Nol7 Nucleolar protein 7, Rattus norvegicus

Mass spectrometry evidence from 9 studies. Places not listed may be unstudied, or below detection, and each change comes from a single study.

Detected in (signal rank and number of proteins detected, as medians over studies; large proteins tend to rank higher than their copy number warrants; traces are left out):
• R28 cells	rank 1800 of 4200 (1 study)
• INS-1E cells	rank 3400 of 10000 (1 study)
• lung	rank 2900 of 5100 (1 study)
• heart primordium	rank 3500 of 7200 (1 study)
• kidney	rank 3000 of 5100 (1 study)
• INS-1 cells	rank 3200 of 5000 (1 study)
• neurointermediate lobe of pituitary	rank 4600 of 7800 (1 study)
• primitive heart tube	rank 4500 of 7100 (1 study)
• bone marrow mesenchymal stromal cells	rank 5000 of 7300 (1 study)

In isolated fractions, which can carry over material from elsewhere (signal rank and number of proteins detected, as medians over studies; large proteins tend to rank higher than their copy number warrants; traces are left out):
• INS-1E cells, nucleus	rank 1400 of 9300 (1 study)
• INS-1E cells, membranes	rank 2400 of 9300 (1 study)

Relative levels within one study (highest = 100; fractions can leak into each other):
• fractions of INS-1E cells: nucleus 100, membranes 37, whole 22, cytoplasm 8

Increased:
• bile acid diet (1% w/w, 10 days) vs control diet — colonic epithelial cells isolated from male Wistar Munich rats — 1.4-fold (n=5)

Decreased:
• thapsigargin 200 nM (16 h) vs untreated — rat INS-1E insulinoma cells — 1.4-fold (n=2)
• thapsigargin 200 nM (24 h) vs untreated — rat INS-1E insulinoma cells — 1.3-fold (n=2)

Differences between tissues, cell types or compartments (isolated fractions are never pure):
• cytoplasm vs total lysate — Rattus norvegicus INS-1E cells — 4.9-fold lower (n=3)
• nucleus vs total lysate — Rattus norvegicus INS-1E cells — 4.2-fold higher (n=3)